Wars2 tryptophan--tRNA ligase, Mesocricetus auratus

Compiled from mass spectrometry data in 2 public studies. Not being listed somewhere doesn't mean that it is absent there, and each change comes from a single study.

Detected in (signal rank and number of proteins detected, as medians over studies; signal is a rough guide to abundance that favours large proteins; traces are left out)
• inferior colliculus; #2500 of 5000 (1 study)
• BHK-21 cells; #3100 of 7000 (1 study)

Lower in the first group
• 4 °C cold exposure vs 37 °C [hamster BHK-21 fibroblast cells]: 1.4-fold (n=4)